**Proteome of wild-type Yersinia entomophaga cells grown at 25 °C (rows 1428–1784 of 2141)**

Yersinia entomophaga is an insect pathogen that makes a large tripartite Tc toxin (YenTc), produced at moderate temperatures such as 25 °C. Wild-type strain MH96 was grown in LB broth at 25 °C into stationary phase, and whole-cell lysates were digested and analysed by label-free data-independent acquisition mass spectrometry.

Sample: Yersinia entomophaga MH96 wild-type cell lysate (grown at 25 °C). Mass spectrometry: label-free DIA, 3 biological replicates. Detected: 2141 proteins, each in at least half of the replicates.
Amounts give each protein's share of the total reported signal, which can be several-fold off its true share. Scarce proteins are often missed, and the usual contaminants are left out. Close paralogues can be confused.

PL78_00720 [A0A3S6EV56]: 53 ppm; PL78_18695 [A0A3S6F6Z6]: 53 ppm; PL78_05705 [A0A3S6EY57]: 53 ppm; PL78_01485 [A0A3S6EVK5]: 53 ppm; PL78_14400 [A0A3S6F4B4]: 53 ppm; sirA [A0A3S6F4Q1]: 53 ppm; PL78_07520 [A0A3S6EZ07]: 52 ppm; PL78_10725 [A0A3S6F137]: 52 ppm; PL78_04350 [A0A3S6EXK4]: 52 ppm; PL78_10335 [A0A3S6F0V9]: 52 ppm; hemH [A0A3S6EVB7]: 52 ppm; PL78_01765 [A0A3S6EVS0]: 52 ppm; PL78_02365 [A0A3S6EW38]: 52 ppm; PL78_17075 [A0A3S6F5A3]: 52 ppm; PL78_01375 [A0A3S6EVY2]: 52 ppm; PL78_13745 [A0A3S6F2S0]: 52 ppm; PL78_15400 [A0A3S6F391]: 52 ppm; PL78_19010 [A0A3S6F5D3]: 52 ppm; hutH [A0A3S6F1K5]: 52 ppm; PL78_02115 [A0A3S6EVY6]: 52 ppm; uvrD [A0A3S6EYY9]: 51 ppm; cmtB [A0A3S6F3W8]: 51 ppm; folP [A0A3S6F2E9]: 51 ppm; PL78_12490 [A0A3S6F1N4]: 51 ppm; PL78_11530 [A0A3S6F140]: 51 ppm; corA [A0A3S6EYX3]: 51 ppm; PL78_17490 [A0A3S6F4H7]: 51 ppm; PL78_15235 [A0A3S6F368]: 51 ppm.
PL78_01610 [A0A3S6EVM4]: 51 ppm; uppP [A0A3S6F0B6]: 51 ppm; hisD [A0A3S6EW12]: 51 ppm; PL78_17195 [A0A3S6F4B3]: 50 ppm; PL78_15350 [A0A3S6F381]: 50 ppm; PL78_11995 [A0A3S6F2H5]: 50 ppm; rnfG [A0A3S6EY35]: 50 ppm; malF [A0A3S6F143]: 50 ppm; PL78_07085 [A0A3S6EYQ7]: 50 ppm; PL78_17070 [A0A3S6F4B5]: 49 ppm; PL78_19180 [A0A3S6F5V0]: 49 ppm; PL78_05270 [A0A3S6EZC6]: 49 ppm; PL78_11070 [A0A3S6F152]: 49 ppm; cysH [A0A3S6F2Q1]: 49 ppm; PL78_04220 [A0A3S6EX55]: 49 ppm; PL78_05450 [A0A3S6EXU4]: 49 ppm; amn [A0A3S6EXY2]: 49 ppm; PL78_06505 [A0A3S6EZY9]: 49 ppm; btuE [A0A3S6EY58]: 49 ppm; mtnC [A0A3S6EYG8]: 49 ppm; PL78_05420 [A0A3S6EY51]: 48 ppm; PL78_09785 [A0A3S6F1T1]: 48 ppm; PL78_05230 [A0A3S6EXR3]: 48 ppm; PL78_01875 [A0A3S6EVU3]: 48 ppm; tmk [A0A3S6EWJ5]: 48 ppm; trmD [A0A3S6F306]: 48 ppm; PL78_15675 [A0A3S6F3L0]: 48 ppm; PL78_14360 [A0A3S6F2R8]: 48 ppm.
PL78_11450 [A0A3S6F175]: 48 ppm; queC [A0A3S6EVF5]: 48 ppm; cheB [A0A3S6F4T9]: 48 ppm; PL78_16435 [A0A3S6F494]: 48 ppm; PL78_07985 [A0A3S6EZ58]: 48 ppm; PL78_17825 [A0A3S6F527]: 48 ppm; PL78_02705 [A0A3S6EXX6]: 48 ppm; PL78_16650 [A0A3S6F416]: 48 ppm; PL78_12370 [A0A3S6F1Z5]: 48 ppm; bioH [A0A3S6F1A4]: 48 ppm; PL78_03225 [A0A3S6EWK6]: 48 ppm; purK [A0A3S6EVM9]: 47 ppm; solA [A0A3S6EWY3]: 47 ppm; zapD [A0A3S6F449]: 47 ppm; PL78_09060 [A0A3S6F014]: 46 ppm; pheA [A0A3S6F302]: 46 ppm; hemF [A0A3S6F3N4]: 46 ppm; PL78_02465 [A0A3S6EW60]: 46 ppm; trkD [A0A3S6F1S9]: 46 ppm; PL78_08205 [A0A3S6EZD9]: 46 ppm; PL78_02435 [A0A3S6EWB9]: 46 ppm; PL78_05255 [A0A3S6EY61]: 46 ppm; coaD [A0A3S6EZ82]: 46 ppm; ubiC [A0A3S6F2H6]: 45 ppm; PL78_17080 [A0A3S6F4C6]: 45 ppm; avtA [A0A3S6F1U6]: 45 ppm; PL78_18520 [A0A3S6F539]: 45 ppm; PL78_17100 [A0A3S6F4N0]: 45 ppm.
PL78_04590 [A0A3S6EXT5]: 45 ppm; PL78_06535 [A0A3S6EYM3]: 45 ppm; astE [A0A3S6EXJ7]: 45 ppm; metH [A0A3S6F0Z8]: 45 ppm; PL78_10690 [A0A3S6F2A8]: 45 ppm; PL78_18585 [A0A3S6F523]: 45 ppm; hisI [A0A3S6EW14]: 45 ppm; PL78_02540 [A0A3S6EWN5]: 45 ppm; nhaA [A0A3S6F2L2]: 45 ppm; PL78_11480 [A0A3S6F130]: 44 ppm, found in 2 of 3; tyrA [A0A3S6F2X7]: 44 ppm; fis [A0A3S6F2D0]: 44 ppm; PL78_18650 [A0A3S6F516]: 44 ppm; PL78_00835 [A0A3S6EV65]: 44 ppm; PL78_02210 [A0A3S6EW02]: 44 ppm; PL78_01400 [A0A3S6EWL9]: 44 ppm; dedD [A0A3S6F439]: 44 ppm; PL78_15355 [A0A3S6F3C6]: 44 ppm; nudE [A0A3S6F2A0]: 44 ppm; PL78_08555 [A0A3S6EZV3]: 43 ppm; gloB [A0A3S6EYL8]: 43 ppm; PL78_15225 [A0A3S6F3E7]: 43 ppm; dtd [A0A3S6EZ91]: 43 ppm; PL78_01320 [A0A3S6EVG2]: 43 ppm; PL78_15120 [A0A3S6F393]: 43 ppm; PL78_09850 [A0A3S6F0A1]: 43 ppm; PL78_02905 [A0A3S6EY14]: 43 ppm; PL78_00250 [A0A3S6EUS6]: 43 ppm.
uvrB [A0A3S6EXC4]: 43 ppm; mazG [A0A3S6F2N9]: 43 ppm; PL78_03995 [A0A3S6EX12]: 43 ppm; znuA [A0A3S6EXB5]: 43 ppm; PL78_08745 [A0A3S6F008]: 43 ppm; PL78_16640 [A0A3S6F5J6]: 42 ppm; PL78_00575 [A0A3S6EV95]: 42 ppm; dnaX [A0A3S6EV27]: 42 ppm; PL78_16960 [A0A3S6F477]: 42 ppm; birA [A0A3S6F067]: 42 ppm; dgt [A0A3S6F2S7]: 42 ppm; cysD [A0A3S6F2S8]: 42 ppm; PL78_12130 [A0A3S6F340]: 42 ppm; PL78_00935 [A0A3S6EVR6]: 42 ppm; hisC [A0A3S6EXN5]: 42 ppm; matP [A0A3S6EWE0]: 42 ppm; PL78_15985 [A0A3S6F3X8]: 42 ppm; PL78_03670 [A0A3S6EX75]: 42 ppm; PL78_14270 [A0A3S6F3R0]: 41 ppm; PL78_10820 [A0A3S6F105]: 41 ppm; galK [A0A3S6EXA6]: 41 ppm; recB [A0A3S6EZM9]: 41 ppm; wecG [A0A3S6EYW2]: 41 ppm; PL78_05175 [A0A3S6EXQ2]: 41 ppm; gcvR [A0A3S6F3K4]: 41 ppm; PL78_01035 [A0A3S6EVT7]: 41 ppm; PL78_08170 [A0A3S6EZ89]: 41 ppm; PL78_12135 [A0A3S6F1G4]: 41 ppm.
aqpZ [A0A3S6EWX2]: 41 ppm; murI [A0A3S6EYZ2]: 41 ppm; PL78_01690 [A0A3S6EVN0]: 41 ppm; cpoB [A0A3S6EX97]: 41 ppm; alr [A0A3S6F187]: 41 ppm; PL78_03715 [A0A3S6EXB8]: 41 ppm; PL78_17905 [A0A3S6F5T3]: 41 ppm; hmsH [A0A3S6EXE1]: 41 ppm; PL78_03215 [A0A3S6EWK9]: 41 ppm; PL78_10845 [A0A3S6F0Q4]: 41 ppm; msrA [A0A3S6F1X7]: 41 ppm; mltC [A0A3S6F0F0]: 40 ppm; malQ [A0A3S6F1D5]: 40 ppm; PL78_01515 [A0A3S6EW31]: 40 ppm; uxuA [A0A3S6F4C3]: 40 ppm; PL78_05365 [A0A3S6EY41]: 40 ppm; PL78_00990 [A0A3S6EV96]: 40 ppm; PL78_13595 [A0A3S6F2N8]: 40 ppm; PL78_16575 [A0A3S6F493]: 40 ppm; PL78_05425 [A0A3S6EZF0]: 40 ppm; PL78_11970 [A0A3S6F1U1]: 40 ppm; PL78_07225 [A0A3S6F0B4]: 39 ppm; PL78_17210 [A0A3S6F491]: 39 ppm; pcm [A0A3S6F2V8]: 39 ppm; selA [A0A3S6F1M6]: 39 ppm; PL78_16010 [A0A3S6F3Q3]: 39 ppm; PL78_07275 [A0A3S6F0C1]: 39 ppm; PL78_07080 [A0A3S6EYP3]: 39 ppm.
PL78_11555 [A0A3S6F1D8]: 39 ppm; PL78_11520 [A0A3S6F1J9]: 39 ppm; PL78_03675 [A0A3S6EYG4]: 38 ppm; PL78_14325 [A0A3S6F2U2]: 38 ppm; PL78_12615 [A0A3S6F1Z9]: 38 ppm; hda [A0A3S6F3H3]: 38 ppm; PL78_07405 [A0A3S6EZ44]: 38 ppm; malT [A0A3S6F1N1]: 38 ppm; PL78_16380 [A0A3S6F3V2]: 38 ppm; PL78_01935 [A0A3S6EWB6]: 38 ppm; PL78_07955 [A0A3S6EZ88]: 38 ppm; PL78_11500 [A0A3S6F186]: 38 ppm; PL78_09655 [A0A3S6F158]: 38 ppm; fliL [A0A3S6F5M0]: 38 ppm; cdsA [A0A3S6EZJ9]: 38 ppm; rsmD [A0A3S6EYS0]: 37 ppm; PL78_01825 [A0A3S6EVT5]: 37 ppm; menC [A0A3S6F4E6]: 37 ppm; PL78_11655 [A0A3S6F1F5]: 37 ppm; leuC [A0A3S6F417]: 37 ppm; truA [A0A3S6F3Y5]: 37 ppm; PL78_13690 [A0A3S6F2B3]: 37 ppm; PL78_18670 [A0A3S6F570]: 37 ppm; PL78_11870 [A0A3S6F1S1]: 37 ppm; apaH [A0A3S6F2H8]: 37 ppm; ansA [A0A3S6EXE7]: 36 ppm; PL78_09790 [A0A3S6F045]: 36 ppm; PL78_12210 [A0A3S6F1M4]: 36 ppm.
PL78_02460 [A0A3S6EW53]: 36 ppm; PL78_05405 [A0A3S6EXZ6]: 36 ppm; hdfR [A0A3S6EZF7]: 36 ppm; PL78_05765 [A0A3S6EXZ9]: 36 ppm; PL78_02840 [A0A3S6EWU6]: 36 ppm; dnaE [A0A3S6EZJ7]: 36 ppm; nadA [A0A3S6EVL6]: 36 ppm; glgX [A0A3S6F1E6]: 36 ppm; PL78_00605 [A0A3S6EV13]: 36 ppm; PL78_15115 [A0A3S6F459]: 36 ppm; PL78_12140 [A0A3S6F1I3]: 35 ppm; PL78_02490 [A0A3S6EWM2]: 35 ppm; PL78_13185 [A0A3S6F214]: 35 ppm; fliM [A0A3S6F4N4]: 35 ppm; PL78_14845 [A0A3S6F4J8]: 35 ppm; glnE [A0A3S6F088]: 35 ppm; PL78_08910 [A0A3S6F031]: 35 ppm; PL78_18425 [A0A3S6F558]: 35 ppm; PL78_16750 [A0A3S6F436]: 35 ppm; dipZ [A0A3S6EZE4]: 35 ppm; PL78_00970 [A0A3S6EWE1]: 35 ppm; PL78_16125 [A0A3S6F3P8]: 35 ppm; tdcC [A0A3S6EZC8]: 35 ppm; nnrD [A0A3S6F263]: 35 ppm; PL78_18945 [A0A3S6F774]: 35 ppm; PL78_13395 [A0A3S6F267]: 35 ppm; PL78_07980 [A0A3S6F0Q9]: 35 ppm; PL78_17235 [A0A3S6F4I4]: 35 ppm.
nirD [A0A3S6F153]: 35 ppm; PL78_08830 [A0A3S6EZL1]: 35 ppm; PL78_02170 [A0A3S6EW04]: 35 ppm; PL78_05600 [A0A3S6EXX0]: 34 ppm; zapE [A0A3S6F0H7]: 34 ppm; PL78_07230 [A0A3S6EYS1]: 34 ppm; PL78_10665 [A0A3S6F0R8]: 34 ppm; artP [A0A3S6EVF1]: 34 ppm; PL78_02060 [A0A3S6EVX0]: 34 ppm; PL78_14085 [A0A3S6F2W1]: 34 ppm; PL78_11570 [A0A3S6F1K9]: 34 ppm, found in 2 of 3; actP [A0A3S6EZH8]: 34 ppm; rlmH [A0A3S6EVE3]: 34 ppm; PL78_15640 [A0A3S6F3F3]: 34 ppm; PL78_16120 [A0A3S6F3Z8]: 34 ppm; PL78_18455 [A0A3S6F519]: 34 ppm; PL78_02665 [A0A3S6EWA1]: 34 ppm; PL78_08525 [A0A3S6EZI7]: 34 ppm; PL78_05085 [A0A3S6EYP7]: 34 ppm; ubiK [A0A3S6F0C3]: 34 ppm; secG [A0A3S6F1Z6]: 34 ppm; PL78_10595 [A0A3S6F0K4]: 34 ppm; tauD [A0A3S6F118]: 33 ppm; PL78_01795 [A0A3S6EW65]: 33 ppm; dnaG [A0A3S6F0P2]: 33 ppm; rsmJ [A0A3S6F1F9]: 33 ppm; PL78_16970 [A0A3S6F584]: 33 ppm; PL78_00830 [A0A3S6EVP4]: 33 ppm.
syd [A0A3S6EZU8]: 33 ppm; PL78_03850 [A0A3S6EWZ2]: 33 ppm; PL78_15755 [A0A3S6F3F9]: 33 ppm; PL78_09090 [A0A3S6EZU2]: 33 ppm; PL78_04270 [A0A3S6EX65]: 33 ppm; cyaY [A0A3S6EYV8]: 33 ppm; sbcD [A0A3S6EYC8]: 33 ppm; PL78_10250 [A0A3S6F0H6]: 33 ppm; PL78_17920 [A0A3S6F515]: 33 ppm; PL78_02320 [A0A3S6EW39]: 33 ppm; trpA [A0A3S6EXI9]: 32 ppm; rep [A0A3S6EZ17]: 32 ppm; PL78_14715 [A0A3S6F3B5]: 32 ppm; PL78_12080 [A0A3S6F329]: 32 ppm; PL78_05725 [A0A3S6EZJ6]: 32 ppm; PL78_04975 [A0A3S6EXL2]: 32 ppm; nsrR [A0A3S6F1U4]: 32 ppm; PL78_03160 [A0A3S6EY66]: 32 ppm; PL78_18015 [A0A3S6F4U3]: 32 ppm; PL78_07975 [A0A3S6EZJ1]: 32 ppm; rraB [A0A3S6F2C5]: 32 ppm; PL78_13485 [A0A3S6F3U1]: 32 ppm; PL78_01345 [A0A3S6EVI5]: 32 ppm; PL78_00535 [A0A3S6EUZ8]: 32 ppm; PL78_02450 [A0A3S6EWJ3]: 32 ppm; srkA [A0A3S6F0D1]: 32 ppm; PL78_11940 [A0A3S6F1H2]: 31 ppm; hscB [A0A3S6F4C8]: 31 ppm.
PL78_10490 [A0A3S6F268]: 31 ppm; PL78_13465 [A0A3S6F2F8]: 31 ppm; PL78_10530 [A0A3S6F0K5]: 31 ppm; PL78_03640 [A0A3S6EWT2]: 31 ppm; PL78_01750 [A0A3S6EXD4]: 31 ppm; PL78_08900 [A0A3S6EZS0]: 31 ppm; PL78_18970 [A0A3S6F5C8]: 31 ppm; PL78_02865 [A0A3S6EWE3]: 31 ppm; sbcB [A0A3S6F4M7]: 31 ppm; mutL [A0A3S6F3F0]: 31 ppm; PL78_15880 [A0A3S6F3S1]: 30 ppm; xni [A0A3S6F154]: 30 ppm; PL78_06015 [A0A3S6EY72]: 30 ppm; radA [A0A3S6F292]: 30 ppm; PL78_15125 [A0A3S6F3C8]: 30 ppm; PL78_13250 [A0A3S6F367]: 30 ppm; PL78_04510 [A0A3S6EXB2]: 30 ppm; PL78_08505 [A0A3S6EZU1]: 30 ppm; PL78_03355 [A0A3S6EWN8]: 30 ppm; PL78_00515 [A0A3S6EW56]: 30 ppm; ispE [A0A3S6EXI6]: 30 ppm; PL78_06800 [A0A3S6EYL4]: 30 ppm; PL78_14195 [A0A3S6F311]: 30 ppm; PL78_13480 [A0A3S6F2L8]: 30 ppm; PL78_17755 [A0A3S6F4P4]: 29 ppm; PL78_17580 [A0A3S6F656]: 29 ppm; PL78_00395 [A0A3S6EWM5]: 29 ppm; PL78_00945 [A0A3S6EVQ3]: 29 ppm.
ruvA [A0A3S6EXQ4]: 29 ppm; PL78_14425 [A0A3S6F2W4]: 29 ppm; purN [A0A3S6F4H9]: 29 ppm; PL78_01950 [A0A3S6EXH3]: 29 ppm; PL78_12860 [A0A3S6F1V3]: 29 ppm; PL78_02040 [A0A3S6EWD7]: 29 ppm; PL78_15310 [A0A3S6F3B9]: 29 ppm; lldD [A0A3S6F3A8]: 29 ppm; znuC [A0A3S6EXA3]: 29 ppm; PL78_17060 [A0A3S6F462]: 29 ppm; recD [A0A3S6EZK0]: 29 ppm; PL78_12765 [A0A3S6F289]: 29 ppm; astB [A0A3S6EXA0]: 28 ppm; PL78_08725 [A0A3S6EZM7]: 28 ppm; PL78_00540 [A0A3S6EVG5]: 28 ppm; PL78_19190 [A0A3S6F5W5]: 28 ppm; PL78_00485 [A0A3S6EUY6]: 28 ppm; aroQ [A0A3S6F0T4]: 28 ppm; PL78_07575 [A0A3S6EZ72]: 28 ppm; PL78_10860 [A0A3S6F1U7]: 28 ppm; PL78_18500 [A0A3S6F4Y9]: 28 ppm; metAS [A0A3S6F2J5]: 28 ppm; PL78_10325 [A0A3S6F0W8]: 28 ppm; PL78_04565 [A0A3S6EXD5]: 28 ppm; greB [A0A3S6F195]: 28 ppm; PL78_13405 [A0A3S6F392]: 28 ppm; PL78_04360 [A0A3S6EX81]: 28 ppm; mdtK [A0A3S6EY56]: 28 ppm.
PL78_03080 [A0A3S6EXJ9]: 28 ppm; PL78_08215 [A0A3S6EZR2]: 28 ppm; hmp [A0A3S6F3D6]: 28 ppm; PL78_13455 [A0A3S6F3A3]: 28 ppm; PL78_01620 [A0A3S6EWQ7]: 28 ppm; PL78_10630 [A0A3S6F0M2]: 27 ppm; PL78_05350 [A0A3S6EXY9]: 27 ppm; PL78_06220 [A0A3S6EYF9]: 27 ppm; rnk [A0A3S6F299]: 27 ppm; PL78_15345 [A0A3S6F4V0]: 27 ppm; PL78_18105 [A0A3S6F4Q7]: 27 ppm; PL78_01500 [A0A3S6EWN7]: 27 ppm; PL78_04085 [A0A3S6EX21]: 27 ppm; uxaC [A0A3S6F0F9]: 27 ppm; rnpA [A0A3S6F1P3]: 27 ppm; cysG [A0A3S6F2P7]: 27 ppm; ubiX [A0A3S6F4B7]: 27 ppm; chbG [A0A3S6F4U0]: 26 ppm; cmoM [A0A3S6EWH0]: 26 ppm; PL78_14140 [A0A3S6F2K1]: 26 ppm; cpxA [A0A3S6EZD1]: 26 ppm.